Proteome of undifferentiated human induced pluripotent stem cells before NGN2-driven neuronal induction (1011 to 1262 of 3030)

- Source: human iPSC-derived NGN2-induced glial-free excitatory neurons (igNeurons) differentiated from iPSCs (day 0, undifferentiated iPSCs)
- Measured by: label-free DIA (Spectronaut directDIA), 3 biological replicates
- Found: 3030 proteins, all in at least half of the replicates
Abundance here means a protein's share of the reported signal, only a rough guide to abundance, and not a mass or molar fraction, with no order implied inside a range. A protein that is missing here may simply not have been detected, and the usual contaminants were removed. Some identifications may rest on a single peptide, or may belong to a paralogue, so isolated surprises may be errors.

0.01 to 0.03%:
- AARSD1 – Alanyl-tRNA editing protein Aarsd1 [Q9BTE6]
- ABCF1 – ATP-binding cassette sub-family F member 1 [Q8NE71]
- ABCF3 – ATP-binding cassette sub-family F member 3 [Q9NUQ8]
- ACAD8 – Isobutyryl-CoA dehydrogenase, mitochondrial [Q9UKU7]
- ACADM – Medium-chain specific acyl-CoA dehydrogenase, mitochondrial [P11310]
- ACIN1 – Apoptotic chromatin condensation inducer in the nucleus [Q9UKV3]
- ACSL4 – Long-chain-fatty-acid--CoA ligase 4 [O60488]
- AFDN – Afadin [P55196]
- AGPS – Alkyldihydroxyacetonephosphate synthase, peroxisomal [O00116]
- ALDH1B1 – Aldehyde dehydrogenase X, mitochondrial [P30837]
- ALDH4A1 – Delta-1-pyrroline-5-carboxylate dehydrogenase, mitochondrial [P30038]
- ANXA3 – Annexin A3 [P12429]
- ARAP1 – Arf-GAP with Rho-GAP domain, ANK repeat and PH domain-containing protein 1 [Q96P48]
- ARF6 – ADP-ribosylation factor 6 [P62330]
- ARHGAP17 – Rho GTPase-activating protein 17 [Q68EM7]
- ARPC1B – Actin-related protein 2/3 complex subunit 1B [O15143]
- ARPC5 – Actin-related protein 2/3 complex subunit 5 [O15511]
- ATAD1 – Outer mitochondrial transmembrane helix translocase [Q8NBU5]
- ATP6V1B2 – V-type proton ATPase subunit B, brain isoform [P21281]
- ATXN10 – Ataxin-10 [Q9UBB4]
- ATXN2L – Ataxin-2-like protein [Q8WWM7]
- BYSL – Bystin [Q13895]
- BZW1 – eIF5-mimic protein 2 [Q7L1Q6]
- CALD1 – Caldesmon [Q05682]
- CAPNS1 – Calpain small subunit 1 [P04632]
- CAPZA1 – F-actin-capping protein subunit alpha-1 [P52907]
- CBL – E3 ubiquitin-protein ligase CBL [P22681]
- CCDC47 – PAT complex subunit CCDC47 [Q96A33]
- CD2AP – CD2-associated protein [Q9Y5K6]
- CERT1 – Ceramide transfer protein [Q9Y5P4]
- CHD4 – Chromodomain-helicase-DNA-binding protein 4 [Q14839]
- CIAPIN1 – Anamorsin [Q6FI81]
- COPB1 – Coatomer subunit beta [P53618]
- COPB2 – Coatomer subunit beta' [P35606]
- COPG1 – Coatomer subunit gamma-1 [Q9Y678]
- COPG2 – Coatomer subunit gamma-2 [Q9UBF2]
- COPS2 – COP9 signalosome complex subunit 2 [P61201]
- COPS6 – COP9 signalosome complex subunit 6 [Q7L5N1]
- CORO1C – Coronin-1C [Q9ULV4]
- COX6B1 – Cytochrome c oxidase subunit 6B1 [P14854]
- CPSF3 – Cleavage and polyadenylation specificity factor subunit 3 [Q9UKF6]
- CRKL – Crk-like protein [P46109]
- CSK – Tyrosine-protein kinase CSK [P41240]
- CTNNA1 – Catenin alpha-1 [P35221]
- CUL1 – Cullin-1 [Q13616]
- CUL3 – Cullin-3 [Q13618]
- DBNL – Drebrin-like protein [Q9UJU6]
- DIAPH1 – Protein diaphanous homolog 1 [O60610]
- DIMT1 – Dimethyladenosine transferase [Q9UNQ2]
- DNAJC7 – DnaJ homolog subfamily C member 7 [Q99615]
- DNMT1 – DNA (cytosine-5)-methyltransferase 1 [P26358]
- DNTTIP2 – Deoxynucleotidyltransferase terminal-interacting protein 2 [Q5QJE6]
- DPYSL5 – Dihydropyrimidinase-related protein 5 [Q9BPU6]
- DRAP1 – Dr1-associated corepressor [Q14919]
- DYNC1I2 – Cytoplasmic dynein 1 intermediate chain 2 [Q13409]
- DYNLL1 – Dynein light chain 1, cytoplasmic [P63167]
- DYNLL2 – Dynein light chain 2, cytoplasmic [Q96FJ2]
- EIF2B1 – Translation initiation factor eIF2B subunit alpha [Q14232]
- EIF3H – Eukaryotic translation initiation factor 3 subunit H [O15372]
- EIF3J – Eukaryotic translation initiation factor 3 subunit J [O75822]
- EIF3K – Eukaryotic translation initiation factor 3 subunit K [Q9UBQ5]
- EIF3M – Eukaryotic translation initiation factor 3 subunit M [Q7L2H7]
- EIF4H – Eukaryotic translation initiation factor 4H [Q15056]
- ELP3 – Elongator complex protein 3 [Q9H9T3]
- ENY2 – Transcription and mRNA export factor ENY2 [Q9NPA8]
- EPHX1 – Epoxide hydrolase 1 [P07099]
- ERBB2 – Receptor tyrosine-protein kinase erbB-2 [P04626]
- ETFA – Electron transfer flavoprotein subunit alpha, mitochondrial [P13804]
- FABP3 – Fatty acid-binding protein, heart [P05413]
- FAHD2A – Oxaloacetate tautomerase FAHD2A, mitochondrial [Q96GK7]
- FKBP8 – Peptidyl-prolyl cis-trans isomerase FKBP8 [Q14318]
- GCLC – Glutamate--cysteine ligase catalytic subunit [P48506]
- GDI1 – Rab GDP dissociation inhibitor alpha [P31150]
- GFPT1 – Glutamine--fructose-6-phosphate aminotransferase [isomerizing] 1 [Q06210]
- GGCT – Gamma-glutamylcyclotransferase [O75223]
- GIGYF2 – GRB10-interacting GYF protein 2 [Q6Y7W6]
- GLS – Glutaminase kidney isoform, mitochondrial [O94925]
- GNAI2 – Guanine nucleotide-binding protein G(i) subunit alpha-2 [P04899]
- GPD2 – Glycerol-3-phosphate dehydrogenase, mitochondrial [P43304]
- GPS1 – COP9 signalosome complex subunit 1 [Q13098]
- GRHPR – Glyoxylate reductase/hydroxypyruvate reductase [Q9UBQ7]
- GSN – Gelsolin [P06396]
- GSTO1 – Glutathione S-transferase omega-1 [P78417]
- HACD3 – Very-long-chain (3R)-3-hydroxyacyl-CoA dehydratase 3 [Q9P035]
- HDAC2 – Histone deacetylase 2 [Q92769]
- HEATR1 – HEAT repeat-containing protein 1 [Q9H583]
- HEBP1 – Heme-binding protein 1 [Q9NRV9]
- HEXB – Beta-hexosaminidase subunit beta [P07686]
- HIBCH – 3-hydroxyisobutyryl-CoA hydrolase, mitochondrial [Q6NVY1]
- HNRNPA3 – Heterogeneous nuclear ribonucleoprotein A3 [P51991]
- HNRNPDL – Heterogeneous nuclear ribonucleoprotein D-like [O14979]
- HSPA13 – Heat shock 70 kDa protein 13 [P48723]
- HSPA14 – Heat shock 70 kDa protein 14 [Q0VDF9]
- IARS2 – Isoleucine--tRNA ligase, mitochondrial [Q9NSE4]
- IGF2R – Cation-independent mannose-6-phosphate receptor [P11717]
- IRGQ – Immunity-related GTPase family Q protein [Q8WZA9]
- IVD – Isovaleryl-CoA dehydrogenase, mitochondrial [P26440]
- KDM1A – Lysine-specific histone demethylase 1A [O60341]
- KIF1A – Kinesin-like protein KIF1A [Q12756]
- KIF22 – Kinesin-like protein KIF22 [Q14807]
- KIF2A – Kinesin-like protein KIF2A [O00139]
- KRT19 – Keratin, type I cytoskeletal 19 [P08727]
- LAMP2 – Lysosome-associated membrane glycoprotein 2 [P13473]
- LAP3 – Cytosol aminopeptidase [P28838]
- LSM4 – U6 snRNA-associated Sm-like protein LSm4 [Q9Y4Z0]
- LSM6 – U6 snRNA-associated Sm-like protein LSm6 [P62312]
- LSM8 – U6 snRNA-associated Sm-like protein LSm8 [O95777]
- LUC7L2 – Putative RNA-binding protein Luc7-like 2 [Q9Y383]
- MACF1 – Microtubule-actin cross-linking factor 1, isoforms 1/2/3/4/5 [Q9UPN3]
- MAP1S – Microtubule-associated protein 1S [Q66K74]
- MESD – LRP chaperone MESD [Q14696]
- METAP2 – Methionine aminopeptidase 2 [P50579]
- MIX23 – Protein MIX23 [Q4VC31]
- MOGS – Mannosyl-oligosaccharide glucosidase [Q13724]
- MPDU1 – Mannose-P-dolichol utilization defect 1 protein [O75352]
- MPST – 3-mercaptopyruvate sulfurtransferase [P25325]
- MRPL19 – Large ribosomal subunit protein bL19m [P49406]
- MRPL21 – Large ribosomal subunit protein bL21m [Q7Z2W9]
- MRPS34 – Small ribosomal subunit protein mS34 [P82930]
- MTA2 – Metastasis-associated protein MTA2 [O94776]
- MTAP – S-methyl-5'-thioadenosine phosphorylase [Q13126]
- MTCH2 – Mitochondrial carrier homolog 2 [Q9Y6C9]
- MVD – Diphosphomevalonate decarboxylase [P53602]
- MYL6 – Myosin light polypeptide 6 [P60660]
- NAA50 – N-alpha-acetyltransferase 50 [Q9GZZ1]
- NAE1 – NEDD8-activating enzyme E1 regulatory subunit [Q13564]
- NCAPD2 – Condensin complex subunit 1 [Q15021]
- NCAPG – Condensin complex subunit 3 [Q9BPX3]
- NCDN – Neurochondrin [Q9UBB6]
- NDUFA9 – NADH dehydrogenase [ubiquinone] 1 alpha subcomplex subunit 9, mitochondrial [Q16795]
- NDUFB10 – NADH dehydrogenase [ubiquinone] 1 beta subcomplex subunit 10 [O96000]
- NDUFS2 – NADH dehydrogenase [ubiquinone] iron-sulfur protein 2, mitochondrial [O75306]
- NDUFS3 – NADH dehydrogenase [ubiquinone] iron-sulfur protein 3, mitochondrial [O75489]
- NDUFS7 – NADH dehydrogenase [ubiquinone] iron-sulfur protein 7, mitochondrial [O75251]
- NDUFV1 – NADH dehydrogenase [ubiquinone] flavoprotein 1, mitochondrial [P49821]
- NDUFV2 – NADH dehydrogenase [ubiquinone] flavoprotein 2, mitochondrial [P19404]
- NEB – Nebulin [P20929]
- NELFA – Negative elongation factor A [Q9H3P2]
- NHERF1 – Na(+)/H(+) exchange regulatory cofactor NHE-RF1 [O14745]
- NOC2L – Nucleolar complex protein 2 homolog [Q9Y3T9]
- NOP58 – Nucleolar protein 58 [Q9Y2X3]
- NQO2 – Ribosyldihydronicotinamide dehydrogenase [quinone] [P16083]
- NT5C3A – Cytosolic 5'-nucleotidase 3A [Q9H0P0]
- NTMT1 – N-terminal Xaa-Pro-Lys N-methyltransferase 1 [Q9BV86]
- NTPCR – Cancer-related nucleoside-triphosphatase [Q9BSD7]
- NUDCD1 – NudC domain-containing protein 1 [Q96RS6]
- NUP155 – Nuclear pore complex protein Nup155 [O75694]
- NUP205 – Nuclear pore complex protein Nup205 [Q92621]
- NUP210 – Nuclear pore membrane glycoprotein 210 [Q8TEM1]
- NUP50 – Nuclear pore complex protein Nup50 [Q9UKX7]
- OGT – UDP-N-acetylglucosamine--peptide N-acetylglucosaminyltransferase 110 kDa subunit [O15294]
- OPA1 – Dynamin-like GTPase OPA1, mitochondrial [O60313]
- OXCT1 – Succinyl-CoA:3-ketoacid coenzyme A transferase 1, mitochondrial [P55809]
- P3H1 – Prolyl 3-hydroxylase 1 [Q32P28]
- PABPN1 – Polyadenylate-binding protein 2 [Q86U42]
- PACSIN2 – Protein kinase C and casein kinase substrate in neurons protein 2 [Q9UNF0]
- PAK2 – Serine/threonine-protein kinase PAK 2 [Q13177]
- PAPOLA – Poly(A) polymerase alpha [P51003]
- PCCB – Propionyl-CoA carboxylase beta chain, mitochondrial [P05166]
- PCYOX1 – Prenylcysteine oxidase 1 [Q9UHG3]
- PDCD5 – Programmed cell death protein 5 [O14737]
- PDCD6 – Programmed cell death protein 6 [O75340]
- PDCL3 – Phosducin-like protein 3 [Q9H2J4]
- PELP1 – Proline-, glutamic acid- and leucine-rich protein 1 [Q8IZL8]
- PFKM – ATP-dependent 6-phosphofructokinase, muscle type [P08237]
- PHF5A – PHD finger-like domain-containing protein 5A [Q7RTV0]
- PLEC – Plectin [Q15149]
- PLXNA2 – Plexin-A2 [O75051]
- PMVK – Phosphomevalonate kinase [Q15126]
- POLR2G – DNA-directed RNA polymerase II subunit RPB7 [P62487]
- PPM1B – Protein phosphatase 1B [O75688]
- PPP1R8 – Nuclear inhibitor of protein phosphatase 1 [Q12972]
- PPP2R5D – Serine/threonine-protein phosphatase 2A 56 kDa regulatory subunit delta isoform [Q14738]
- PPP3CA – Protein phosphatase 3 catalytic subunit alpha [Q08209]
- PPP5C – Serine/threonine-protein phosphatase 5 [P53041]
- PRCP – Lysosomal Pro-X carboxypeptidase [P42785]
- PRIM2 – DNA primase large subunit [P49643]
- PTBP2 – Polypyrimidine tract-binding protein 2 [Q9UKA9]
- PUS7 – Pseudouridylate synthase 7 homolog [Q96PZ0]
- PYCR1 – Pyrroline-5-carboxylate reductase 1, mitochondrial [P32322]
- PYGB – Glycogen phosphorylase, brain form [P11216]
- RAB14 – Ras-related protein Rab-14 [P61106]
- RAB5A – Ras-related protein Rab-5A [P20339]
- RBM17 – Splicing factor 45 [Q96I25]
- RBM25 – RNA-binding protein 25 [P49756]
- RBM8A – RNA-binding protein 8A [Q9Y5S9]
- RCC1 – Regulator of chromosome condensation [P18754]
- RDH13 – Retinol dehydrogenase 13 [Q8NBN7]
- RHEB – GTP-binding protein Rheb [Q15382]
- RPA1 – Replication protein A 70 kDa DNA-binding subunit [P27694]
- RPS27 – Small ribosomal subunit protein eS27 [P42677]
- RRP12 – RRP12-like protein [Q5JTH9]
- RRP1B – Ribosomal RNA processing protein 1 homolog B [Q14684]
- SAR1A – Small COPII coat GTPase SAR1A [Q9NR31]
- SCFD1 – Sec1 family domain-containing protein 1 [Q8WVM8]
- SDHA – Succinate dehydrogenase [ubiquinone] flavoprotein subunit, mitochondrial [P31040]
- SDHB – Succinate dehydrogenase [ubiquinone] iron-sulfur subunit, mitochondrial [P21912]
- SEC61A1 – Protein transport protein Sec61 subunit alpha isoform 1 [P61619]
- SEC62 – Translocation protein SEC62 [Q99442]
- SEMA4D – Semaphorin-4D [Q92854]
- SEPTIN7 – Septin-7 [Q16181]
- SH3BGRL – Adapter SH3BGRL [O75368]
- SLC25A4 – ADP/ATP translocase 1 [P12235]
- SLC29A1 – Equilibrative nucleoside transporter 1 [Q99808]
- SLC5A6 – Sodium-dependent multivitamin transporter [Q9Y289]
- SMARCA5 – SWI/SNF-related matrix-associated actin-dependent regulator of chromatin subfamily A member 5 [O60264]
- SMARCC1 – SWI/SNF complex subunit SMARCC1 [Q92922]
- SMC1A – Structural maintenance of chromosomes protein 1A [Q14683]
- SMC4 – Structural maintenance of chromosomes protein 4 [Q9NTJ3]
- SMU1 – WD40 repeat-containing protein SMU1 [Q2TAY7]
- SNRNP40 – U5 small nuclear ribonucleoprotein 40 kDa protein [Q96DI7]
- SNRPB2 – U2 small nuclear ribonucleoprotein B'' [P08579]
- SNRPC – U1 small nuclear ribonucleoprotein C [P09234]
- SNX2 – Sorting nexin-2 [O60749]
- SNX27 – Sorting nexin-27 [Q96L92]
- SRP19 – Signal recognition particle 19 kDa protein [P09132]
- SRPRB – Signal recognition particle receptor subunit beta [Q9Y5M8]
- SRSF2 – Serine/arginine-rich splicing factor 2 [Q01130]
- STRBP – Spermatid perinuclear RNA-binding protein [Q96SI9]
- SUCLG1 – Succinate--CoA ligase [ADP/GDP-forming] subunit alpha, mitochondrial [P53597]
- TAGLN2 – Transgelin-2 [P37802]
- TBCD – Tubulin-specific chaperone D [Q9BTW9]
- TECR – Very-long-chain enoyl-CoA reductase [Q9NZ01]
- THOP1 – Thimet oligopeptidase [P52888]
- THYN1 – Thymocyte nuclear protein 1 [Q9P016]
- TIMM50 – Mitochondrial import inner membrane translocase subunit TIM50 [Q3ZCQ8]
- TJP1 – Tight junction protein 1 [Q07157]
- TMED7 – Transmembrane emp24 domain-containing protein 7 [Q9Y3B3]
- TPD52L2 – Tumor protein D54 [O43399]
- TRA2B – Transformer-2 protein homolog beta [P62995]
- TRMT1 – tRNA (guanine(26)-N(2))-dimethyltransferase [Q9NXH9]
- TUBA8 – Tubulin alpha-8 chain [Q9NY65]
- TUBB6 – Tubulin beta-6 chain [Q9BUF5]
- TXNRD1 – Thioredoxin reductase 1, cytoplasmic [Q16881]
- UBA3 – NEDD8-activating enzyme E1 catalytic subunit [Q8TBC4]
- UBA6 – Ubiquitin-like modifier-activating enzyme 6 [A0AVT1]
- UBAP2 – Ubiquitin-associated protein 2 [Q5T6F2]
- UBE2C – Ubiquitin-conjugating enzyme E2 C [O00762]
- UCHL5 – Ubiquitin carboxyl-terminal hydrolase isozyme L5 [Q9Y5K5]
- UCK2 – Uridine-cytidine kinase 2 [Q9BZX2]
- UFD1 – Ubiquitin recognition factor in ER-associated degradation protein 1 [Q92890]
- UNC45A – Protein unc-45 homolog A [Q9H3U1]
- UTP14A – U3 small nucleolar RNA-associated protein 14 homolog A [Q9BVJ6]
- VBP1 – Prefoldin subunit 3 [P61758]
- WDR70 – WD repeat-containing protein 70 [Q9NW82]
- XPNPEP1 – Xaa-Pro aminopeptidase 1 [Q9NQW7]
- XPO7 – Exportin-7 [Q9UIA9]
- XPOT – Exportin-T [O43592]
- XRN2 – 5'-3' exoribonuclease 2 [Q9H0D6]
- ZC3H14 – Zinc finger CCCH domain-containing protein 14 [Q6PJT7]
- ZIC2 – Zinc finger protein ZIC 2 [O95409]
- ZRANB2 – Zinc finger Ran-binding domain-containing protein 2 [O95218]